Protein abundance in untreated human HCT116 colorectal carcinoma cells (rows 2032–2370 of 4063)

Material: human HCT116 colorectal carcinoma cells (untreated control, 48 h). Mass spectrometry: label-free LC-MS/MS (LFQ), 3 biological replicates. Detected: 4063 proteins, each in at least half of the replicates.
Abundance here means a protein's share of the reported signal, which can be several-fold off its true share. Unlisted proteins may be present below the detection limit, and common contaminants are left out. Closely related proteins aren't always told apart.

* PPP2R1B (Serine/threonine-protein phosphatase 2A 65 kDa regulatory subunit A beta isoform): 37 ppm
* ACBD3 (Golgi resident protein GCP60): 37 ppm
* LAD1 (Ladinin-1): 37 ppm
* WDR5 (WD repeat-containing protein 5): 37 ppm
* TACC3 (Transforming acidic coiled-coil-containing protein 3): 37 ppm
* LIG1 (DNA ligase 1): 37 ppm
* ARL8B (ADP-ribosylation factor-like protein 8B): 37 ppm
* CEP170 (Centrosomal protein of 170 kDa): 37 ppm
* REEP6 (Receptor expression-enhancing protein 6): 37 ppm
* FKBP10 (Peptidyl-prolyl cis-trans isomerase FKBP10): 37 ppm
* NDUFS5 (NADH dehydrogenase [ubiquinone] iron-sulfur protein 5): 37 ppm
* HSD17B11 (Estradiol 17-beta-dehydrogenase 11): 37 ppm
* AK3 (GTP:AMP phosphotransferase AK3, mitochondrial): 37 ppm
* UAP1 (UDP-N-acetylhexosamine pyrophosphorylase): 37 ppm
* CLNS1A (Methylosome subunit pICln): 37 ppm
* MRPS18B (Small ribosomal subunit protein mS40): 37 ppm
* FHL2 (Four and a half LIM domains protein 2): 37 ppm
* RRP1 (Ribosomal RNA processing protein 1 homolog A): 37 ppm
* TIGAR (Fructose-2,6-bisphosphatase TIGAR): 36 ppm
* CPT1A (Carnitine O-palmitoyltransferase 1, liver isoform): 36 ppm
* NUP160 (Nuclear pore complex protein Nup160): 36 ppm
* GSDMD (Gasdermin-D): 36 ppm
* RAB3GAP2 (Rab3 GTPase-activating protein non-catalytic subunit): 36 ppm
* RPIA (Ribose-5-phosphate isomerase): 36 ppm
* CCDC25 (Coiled-coil domain-containing protein 25): 36 ppm
* RDH13 (Retinol dehydrogenase 13): 36 ppm
* CHD1 (Chromodomain-helicase-DNA-binding protein 1): 36 ppm
* QRICH1 (Transcriptional regulator QRICH1): 36 ppm
* MYDGF (Myeloid-derived growth factor): 36 ppm
* C12orf57 (Protein C10): 36 ppm
* SAMM50 (Sorting and assembly machinery component 50 homolog): 36 ppm
* TMA7 (Translation machinery-associated protein 7): 36 ppm
* MRI1 (Methylthioribose-1-phosphate isomerase): 36 ppm
* NUDCD3 (NudC domain-containing protein 3): 36 ppm
* NDUFAF4 (NADH dehydrogenase [ubiquinone] 1 alpha subcomplex assembly factor 4): 36 ppm
* DDX20 (Probable ATP-dependent RNA helicase DDX20): 36 ppm
* ATG3 (Ubiquitin-like-conjugating enzyme ATG3): 36 ppm
* RFC1 (Replication factor C subunit 1): 36 ppm
* WDR3 (WD repeat-containing protein 3): 35 ppm
* PAF1 (RNA polymerase II-associated factor 1 homolog): 35 ppm
* MTPAP (Poly(A) RNA polymerase, mitochondrial): 35 ppm
* WBP11 (WW domain-binding protein 11): 35 ppm
* CUL2 (Cullin-2): 35 ppm
* ARMC6 (Armadillo repeat-containing protein 6): 35 ppm
* DNMBP (Dynamin-binding protein): 35 ppm
* PGRMC2 (Membrane-associated progesterone receptor component 2): 35 ppm
* MYCBP (c-Myc-binding protein): 35 ppm
* EIF2B2 (Translation initiation factor eIF2B subunit beta): 35 ppm
* DDAH2 (Putative hydrolase DDAH2): 35 ppm
* MTX1 (Metaxin-1): 35 ppm
* MCFD2 (Multiple coagulation factor deficiency protein 2): 35 ppm
* DDRGK1 (DDRGK domain-containing protein 1): 35 ppm
* VPS45 (Vacuolar protein sorting-associated protein 45): 35 ppm
* MIPEP (Mitochondrial intermediate peptidase): 35 ppm
* DCTN4 (Dynactin subunit 4): 35 ppm
* YES1 (Tyrosine-protein kinase Yes): 35 ppm
* COMMD2 (COMM domain-containing protein 2): 35 ppm
* RAB3GAP1 (Rab3 GTPase-activating protein catalytic subunit): 35 ppm
* ZNF622 (Cytoplasmic 60S subunit biogenesis factor ZNF622): 35 ppm
* DNAH8 (Dynein axonemal heavy chain 8): 35 ppm
* CPSF3 (Cleavage and polyadenylation specificity factor subunit 3): 35 ppm
* FN3KRP (Ketosamine-3-kinase): 35 ppm
* STRN3 (Striatin-3): 35 ppm
* RAD50 (DNA repair protein RAD50): 35 ppm
* NOL11 (Nucleolar protein 11): 35 ppm
* ZNG1A/ZNG1C/ZNG1B/… (Zinc-regulated GTPase metalloprotein activator 1A): 35 ppm
* LSM1 (U6 snRNA-associated Sm-like protein LSm1): 35 ppm
* PWP1 (Periodic tryptophan protein 1 homolog): 35 ppm
* GTF3C1 (General transcription factor 3C polypeptide 1): 35 ppm
* NUP37 (Nucleoporin Nup37): 35 ppm
* CD109 (CD109 antigen): 35 ppm
* YRDC (Threonylcarbamoyl-AMP synthase): 35 ppm
* MESD (LRP chaperone MESD): 34 ppm
* RTCA (RNA 3'-terminal phosphate cyclase): 34 ppm
* PEA15 (Astrocytic phosphoprotein PEA-15): 34 ppm
* SEC61G (Protein transport protein Sec61 subunit gamma): 34 ppm
* TNKS1BP1 (182 kDa tankyrase-1-binding protein): 34 ppm
* DDX41 (Probable ATP-dependent RNA helicase DDX41): 34 ppm
* PIGS (GPI-anchor transamidase component PIGS): 34 ppm
* SDCBP (Syntenin-1): 34 ppm
* RNGTT (mRNA-capping enzyme): 34 ppm
* GCDH (Glutaryl-CoA dehydrogenase, mitochondrial): 34 ppm
* NGDN (Neuroguidin): 34 ppm
* ADI1 (Acireductone dioxygenase): 34 ppm
* FNTA (Protein farnesyltransferase/geranylgeranyltransferase type-1 subunit alpha): 34 ppm
* STUB1 (E3 ubiquitin-protein ligase CHIP): 34 ppm
* RAD23A (UV excision repair protein RAD23 homolog A): 34 ppm
* NCOA5 (Nuclear receptor coactivator 5): 34 ppm
* NKRF (NF-kappa-B-repressing factor): 34 ppm
* FAM114A2 (Protein FAM114A2): 34 ppm
* C11orf54 (Ester hydrolase C11orf54): 34 ppm
* POLR1G (DNA-directed RNA polymerase I subunit RPA34): 34 ppm
* GOPC (Golgi-associated PDZ and coiled-coil motif-containing protein): 34 ppm
* SPATS2L (SPATS2-like protein): 34 ppm
* MCAT (Malonyl-CoA-acyl carrier protein transacylase, mitochondrial): 34 ppm
* NDUFB11 (NADH dehydrogenase [ubiquinone] 1 beta subcomplex subunit 11, mitochondrial): 34 ppm
* ERLIN1 (Erlin-1): 34 ppm
* ERI1 (3'-5' exoribonuclease 1): 34 ppm
* MRPS2 (Small ribosomal subunit protein uS2m): 34 ppm
* WASF2 (Actin-binding protein WASF2): 34 ppm
* PRKACB (cAMP-dependent protein kinase catalytic subunit beta): 33 ppm
* THBS1 (Thrombospondin-1): 33 ppm
* VCPIP1 (Deubiquitinating protein VCPIP1): 33 ppm
* RBM15 (RNA-binding protein 15): 33 ppm
* PSMD9 (26S proteasome non-ATPase regulatory subunit 9): 33 ppm
* FOSL1 (Fos-related antigen 1): 33 ppm
* AP2A2 (AP-2 complex subunit alpha-2): 33 ppm
* CTCF (Transcriptional repressor CTCF): 33 ppm
* TOMM20 (Mitochondrial import receptor subunit TOM20 homolog): 33 ppm
* DHODH (Dihydroorotate dehydrogenase (quinone), mitochondrial): 33 ppm
* RPAP3 (RNA polymerase II-associated protein 3): 33 ppm
* PAWR (PRKC apoptosis WT1 regulator protein): 33 ppm
* ELOVL1 (Very long chain fatty acid elongase 1): 33 ppm
* RIF1 (Telomere-associated protein RIF1): 33 ppm
* LARS2 (Leucine--tRNA ligase, mitochondrial): 33 ppm
* TYMP (Thymidine phosphorylase): 33 ppm
* TRIR (Telomerase RNA component interacting RNase): 33 ppm
* MAPRE2 (Microtubule-associated protein RP/EB family member 2): 33 ppm
* WDR75 (WD repeat-containing protein 75): 33 ppm
* COA7 (Cytochrome c oxidase assembly factor 7): 33 ppm
* CDKN2AIPNL (CDKN2AIP N-terminal-like protein): 33 ppm
* UTP3 (Something about silencing protein 10): 33 ppm
* TXLNA (Alpha-taxilin): 33 ppm
* C9orf78 (Splicing factor C9orf78): 33 ppm
* MYO5A (Unconventional myosin-Va): 33 ppm
* DPF2 (Zinc finger protein ubi-d4): 33 ppm
* MIA3 (Transport and Golgi organization protein 1 homolog): 33 ppm
* RAB21 (Ras-related protein Rab-21): 33 ppm
* NLE1 (Notchless protein homolog 1): 32 ppm
* MAP2K2 (Dual specificity mitogen-activated protein kinase kinase 2): 32 ppm
* POLR1D (DNA-directed RNA polymerases I and III subunit RPAC2): 32 ppm
* GOLPH3 (Golgi phosphoprotein 3): 32 ppm
* CDC123 (Translation initiation factor eIF2 assembly protein): 32 ppm
* TTI1 (TELO2-interacting protein 1 homolog): 32 ppm
* GNL2 (Nucleolar GTP-binding protein 2): 32 ppm
* MRPS34 (Small ribosomal subunit protein mS34): 32 ppm
* INTS3 (Integrator complex subunit 3): 32 ppm
* FKBP15 (FK506-binding protein 15): 32 ppm
* LUC7L (Putative RNA-binding protein Luc7-like 1): 32 ppm
* CTSZ (Cathepsin Z): 32 ppm
* GTPBP1 (GTP-binding protein 1): 32 ppm
* TRIP11 (Thyroid receptor-interacting protein 11): 32 ppm
* RIMOC1 (RAB7A-interacting MON1-CCZ1 complex subunit 1): 32 ppm
* WDR46 (WD repeat-containing protein 46): 32 ppm
* TOP2B (DNA topoisomerase 2-beta): 32 ppm
* TERF2IP (Telomeric repeat-binding factor 2-interacting protein 1): 32 ppm
* GAK (Cyclin-G-associated kinase): 32 ppm
* POLR2E (DNA-directed RNA polymerases I, II, and III subunit RPABC1): 32 ppm
* NFKB1 (Nuclear factor NF-kappa-B p105 subunit): 32 ppm
* HEBP2 (Heme-binding protein 2): 32 ppm
* SH3GLB2 (Endophilin-B2): 32 ppm
* DST (Dystonin): 32 ppm
* DENR (Density-regulated protein): 32 ppm
* FECH (Ferrochelatase, mitochondrial): 32 ppm
* PLP2 (Proteolipid protein 2): 32 ppm
* CWF19L1 (CWF19-like protein 1): 32 ppm
* SNX9 (Sorting nexin-9): 31 ppm
* RDH11 (Retinol dehydrogenase 11): 31 ppm
* DCAF7 (DDB1- and CUL4-associated factor 7): 31 ppm
* TRA2A (Transformer-2 protein homolog alpha): 31 ppm
* CSTF1 (Cleavage stimulation factor subunit 1): 31 ppm
* GLUL (Glutamine synthetase): 31 ppm
* NDUFA7 (NADH dehydrogenase [ubiquinone] 1 alpha subcomplex subunit 7): 31 ppm
* SEC63 (Translocation protein SEC63 homolog): 31 ppm
* ARIH1 (E3 ubiquitin-protein ligase ARIH1): 31 ppm
* ABCF3 (ATP-binding cassette sub-family F member 3): 31 ppm
* SEC24A (Protein transport protein Sec24A): 31 ppm
* GATAD2B (Transcriptional repressor p66-beta): 31 ppm
* ALCAM (CD166 antigen): 31 ppm
* MPRIP (Myosin phosphatase Rho-interacting protein): 31 ppm
* SLC25A22 (Mitochondrial glutamate carrier 1): 31 ppm
* GPD1L (Glycerol-3-phosphate dehydrogenase 1-like protein): 31 ppm
* SPCS2 (Signal peptidase complex subunit 2): 31 ppm
* SETD3 (Actin-histidine N-methyltransferase): 31 ppm
* ZCCHC8 (Zinc finger CCHC domain-containing protein 8): 31 ppm
* BAG5 (BAG family molecular chaperone regulator 5): 31 ppm
* DDAH1 (N(G),N(G)-dimethylarginine dimethylaminohydrolase 1): 31 ppm
* MAPK14 (Mitogen-activated protein kinase 14): 31 ppm
* NDUFC2 (NADH dehydrogenase [ubiquinone] 1 subunit C2): 31 ppm
* RAC2 (Ras-related C3 botulinum toxin substrate 2): 31 ppm
* MDN1 (Midasin): 31 ppm
* ESF1 (ESF1 homolog): 31 ppm
* TIMM8B (Mitochondrial import inner membrane translocase subunit Tim8 B): 31 ppm
* NUP88 (Nuclear pore complex protein Nup88): 31 ppm
* RPP30 (Ribonuclease P protein subunit p30): 31 ppm
* EBP (3-beta-hydroxysteroid-Delta(8),Delta(7)-isomerase): 31 ppm
* CLYBL (Citramalyl-CoA lyase, mitochondrial): 31 ppm
* CORO7 (Coronin-7): 31 ppm
* SDF2L1 (Stromal cell-derived factor 2-like protein 1): 30 ppm
* RRP9 (U3 small nucleolar RNA-interacting protein 2): 30 ppm
* RAB35 (Ras-related protein Rab-35): 30 ppm
* NIPSNAP2 (Protein NipSnap homolog 2): 30 ppm
* SUPT5H (Transcription elongation factor SPT5): 30 ppm
* THOC2 (THO complex subunit 2): 30 ppm
* PITPNA (Phosphatidylinositol transfer protein alpha isoform): 30 ppm
* C11orf98 (Uncharacterized protein C11orf98): 30 ppm, seen in 2 of 3
* PARP4 (Protein mono-ADP-ribosyltransferase PARP4): 30 ppm
* POLR1A (DNA-directed RNA polymerase I subunit RPA1): 30 ppm
* ACYP1 (Acylphosphatase-1): 30 ppm
* SEPTIN10 (Septin-10): 30 ppm
* MRPS17 (Small ribosomal subunit protein uS17m): 30 ppm
* CHTF18 (Chromosome transmission fidelity protein 18 homolog): 30 ppm
* ALDH16A1 (Aldehyde dehydrogenase family 16 member A1): 30 ppm
* VAMP3 (Vesicle-associated membrane protein 3): 30 ppm
* UPF2 (Regulator of nonsense transcripts 2): 30 ppm
* WDHD1 (WD repeat and HMG-box DNA-binding protein 1): 30 ppm
* FIS1 (Mitochondrial fission 1 protein): 30 ppm
* NUP188 (Nucleoporin NUP188): 30 ppm
* MRPS16 (Small ribosomal subunit protein bS16m): 30 ppm
* USP9X (Ubiquitin carboxyl-terminal hydrolase 9X): 30 ppm
* DPM1 (Dolichol-phosphate mannosyltransferase subunit 1): 30 ppm
* METTL13 (eEF1A lysine and N-terminal methyltransferase): 30 ppm
* GMPR2 (GMP reductase 2): 30 ppm
* PIN4 (Peptidyl-prolyl cis-trans isomerase NIMA-interacting 4): 30 ppm
* EPS8 (Epidermal growth factor receptor kinase substrate 8): 30 ppm
* AAMP (Angio-associated migratory cell protein): 30 ppm
* CCDC51 (Mitochondrial potassium channel): 30 ppm
* MAPK3 (Mitogen-activated protein kinase 3): 30 ppm
* HLTF (Helicase-like transcription factor): 30 ppm
* APC (Adenomatous polyposis coli protein): 30 ppm, seen in 2 of 3
* NELFCD (Negative elongation factor C/D): 30 ppm
* UBE3A (Ubiquitin-protein ligase E3A): 30 ppm
* MRPL28 (Large ribosomal subunit protein bL28m): 30 ppm
* GOLM1 (Golgi membrane protein 1): 30 ppm
* GMPPB (Mannose-1-phosphate guanylyltransferase catalytic subunit beta): 30 ppm
* LTV1 (Protein LTV1 homolog): 30 ppm
* CDK5 (Cyclin-dependent kinase 5): 30 ppm
* ATP5MJ (ATP synthase F(0) complex subunit j, mitochondrial): 30 ppm
* GOLGA4 (Golgin subfamily A member 4): 30 ppm
* WDR74 (WD repeat-containing protein 74): 29 ppm
* YY1 (Transcriptional repressor protein YY1): 29 ppm
* SLC25A13 (Electrogenic aspartate/glutamate antiporter SLC25A13, mitochondrial): 29 ppm
* ABCD3 (ATP-binding cassette sub-family D member 3): 29 ppm
* PML (Protein PML): 29 ppm
* MRPL46 (Large ribosomal subunit protein mL46): 29 ppm
* OGFOD1 (Prolyl 3-hydroxylase OGFOD1): 29 ppm
* SIN3A (Paired amphipathic helix protein Sin3a): 29 ppm
* LLPH (Protein LLP homolog): 29 ppm
* KITLG (Kit ligand): 29 ppm
* CPT2 (Carnitine O-palmitoyltransferase 2, mitochondrial): 29 ppm
* IMP4 (U3 small nucleolar ribonucleoprotein protein IMP4): 29 ppm
* HCCS (Holocytochrome c-type synthase): 29 ppm
* LSR (Lipolysis-stimulated lipoprotein receptor): 29 ppm
* SSR1 (Translocon-associated protein subunit alpha): 29 ppm
* GNG12 (Guanine nucleotide-binding protein G(I)/G(S)/G(O) subunit gamma-12): 29 ppm
* CDCP1 (CUB domain-containing protein 1): 29 ppm
* CRYZL1 (Quinone oxidoreductase-like protein 1): 29 ppm
* DNAJC11 (DnaJ homolog subfamily C member 11): 29 ppm
* IVD (Isovaleryl-CoA dehydrogenase, mitochondrial): 29 ppm
* GLRX5 (Glutaredoxin-related protein 5, mitochondrial): 29 ppm
* TNPO3 (Transportin-3): 29 ppm
* RALB (Ras-related protein Ral-B): 29 ppm
* MRPL23 (Large ribosomal subunit protein uL23m): 29 ppm
* UBE2S (Ubiquitin-conjugating enzyme E2 S): 29 ppm
* RAB13 (Ras-related protein Rab-13): 29 ppm
* ADGRE5 (Adhesion G protein-coupled receptor E5): 29 ppm
* TBK1 (Serine/threonine-protein kinase TBK1): 29 ppm
* TRIM32 (E3 ubiquitin-protein ligase TRIM32): 29 ppm
* ATP6V0D1 (V-type proton ATPase subunit d 1): 29 ppm
* MAK16 (Protein MAK16 homolog): 29 ppm
* QSOX2 (Sulfhydryl oxidase 2): 29 ppm
* CKS2 (Cyclin-dependent kinases regulatory subunit 2): 29 ppm
* BIRC6 (Dual E2 ubiquitin-conjugating enzyme/E3 ubiquitin-protein ligase BIRC6): 29 ppm
* ARFGAP1 (ADP-ribosylation factor GTPase-activating protein 1): 29 ppm
* ATP5F1E/ATP5F1EP2 (ATP synthase F(1) complex subunit epsilon, mitochondrial): 29 ppm
* CUX1 (Homeobox protein cut-like 1): 29 ppm
* PUS1 (Pseudouridylate synthase 1 homolog): 29 ppm
* PPP1R10 (Serine/threonine-protein phosphatase 1 regulatory subunit 10): 28 ppm
* FAHD1 (Oxaloacetate tautomerase FAHD1, mitochondrial): 28 ppm
* NELFE (Negative elongation factor E): 28 ppm
* PPP6R1 (Serine/threonine-protein phosphatase 6 regulatory subunit 1): 28 ppm
* AKAP8 (A-kinase anchor protein 8): 28 ppm
* WRNIP1 (ATPase WRNIP1): 28 ppm
* IMP3 (U3 small nucleolar ribonucleoprotein protein IMP3): 28 ppm
* ARMT1 (Damage-control phosphatase ARMT1): 28 ppm
* TJP2 (Tight junction protein 2): 28 ppm
* NHP2 (H/ACA ribonucleoprotein complex subunit 2): 28 ppm
* EREG (Proepiregulin): 28 ppm
* CIAO1 (Probable cytosolic iron-sulfur protein assembly protein CIAO1): 28 ppm
* SWAP70 (Switch-associated protein 70): 28 ppm
* EPN1 (Epsin-1): 28 ppm
* POLA2 (DNA polymerase alpha subunit B): 28 ppm
* DNAH5 (Dynein axonemal heavy chain 5): 28 ppm
* SPATS2 (Spermatogenesis-associated serine-rich protein 2): 28 ppm
* LZTFL1 (Leucine zipper transcription factor-like protein 1): 28 ppm
* NRBP1 (Nuclear receptor-binding protein): 28 ppm
* MRPL47 (Large ribosomal subunit protein uL29m): 28 ppm
* DHX16 (Pre-mRNA-splicing factor ATP-dependent RNA helicase DHX16): 28 ppm
* NUP43 (Nucleoporin Nup43): 28 ppm
* PELP1 (Proline-, glutamic acid- and leucine-rich protein 1): 28 ppm
* PAIP1 (Polyadenylate-binding protein-interacting protein 1): 28 ppm
* DARS2 (Aspartate--tRNA ligase, mitochondrial): 28 ppm
* LYRM7 (Complex III assembly factor LYRM7): 28 ppm
* BROX (BRO1 domain-containing protein BROX): 28 ppm
* NAA25 (N-alpha-acetyltransferase 25, NatB auxiliary subunit): 28 ppm
* SCAMP1 (Secretory carrier-associated membrane protein 1): 28 ppm
* CDK5RAP3 (CDK5 regulatory subunit-associated protein 3): 28 ppm
* NT5C3A (Cytosolic 5'-nucleotidase 3A): 28 ppm
* FAHD2A/FAHD2B (Oxaloacetate tautomerase FAHD2A, mitochondrial): 28 ppm
* ARHGAP17 (Rho GTPase-activating protein 17): 28 ppm
* F11R (Junctional adhesion molecule A): 28 ppm
* RMDN3 (Regulator of microtubule dynamics protein 3): 28 ppm
* CBL (E3 ubiquitin-protein ligase CBL): 28 ppm
* EML2 (Echinoderm microtubule-associated protein-like 2): 28 ppm
* CCNT1 (Cyclin-T1): 28 ppm
* MOCS3 (Adenylyltransferase and sulfurtransferase MOCS3): 28 ppm
* LPP (Lipoma-preferred partner): 28 ppm
* TOMM6 (Mitochondrial import receptor subunit TOM6 homolog): 28 ppm
* BIN1 (Myc box-dependent-interacting protein 1): 28 ppm
* ACAD9 (Complex I assembly factor ACAD9, mitochondrial): 28 ppm
* PREB (Guanine nucleotide-exchange factor SEC12): 28 ppm
* AGFG1 (Arf-GAP domain and FG repeat-containing protein 1): 28 ppm
* PPIE (Peptidyl-prolyl cis-trans isomerase E): 27 ppm
* SUGP2 (SURP and G-patch domain-containing protein 2): 27 ppm
* EIF2B5 (Translation initiation factor eIF2B subunit epsilon): 27 ppm
* QTRT2 (Queuine tRNA-ribosyltransferase accessory subunit 2): 27 ppm
* POLRMT (DNA-directed RNA polymerase, mitochondrial): 27 ppm
* SCLY (Selenocysteine lyase): 27 ppm
* CMC2 (COX assembly mitochondrial protein 2 homolog): 27 ppm
* LIG3 (DNA ligase 3): 27 ppm
* SPTLC2 (Serine palmitoyltransferase 2): 27 ppm
* ADISSP (Adipose-secreted signaling protein): 27 ppm
* DHX36 (ATP-dependent DNA/RNA helicase DHX36): 27 ppm
* ANKFY1 (Rabankyrin-5): 27 ppm
* ST14 (Suppressor of tumorigenicity 14 protein): 27 ppm
* AP1M2 (AP-1 complex subunit mu-2): 27 ppm
* RRP7A (Ribosomal RNA-processing protein 7 homolog A): 27 ppm
* YAP1 (Transcriptional coactivator YAP1): 27 ppm
* GMPR (GMP reductase 1): 27 ppm
* PARP14 (Protein mono-ADP-ribosyltransferase PARP14): 27 ppm
* KIF23 (Kinesin-like protein KIF23): 27 ppm
* FOXK1 (Forkhead box protein K1): 27 ppm
* IFT25 (Intraflagellar transport protein 25 homolog): 27 ppm
* PARN (Poly(A)-specific ribonuclease PARN): 27 ppm
* UBE2G2 (Ubiquitin-conjugating enzyme E2 G2): 27 ppm
* MRPL24 (Large ribosomal subunit protein uL24m): 27 ppm
* CDK9 (Cyclin-dependent kinase 9): 27 ppm
* MRPL19 (Large ribosomal subunit protein bL19m): 27 ppm
* GON7 (EKC/KEOPS complex subunit GON7): 27 ppm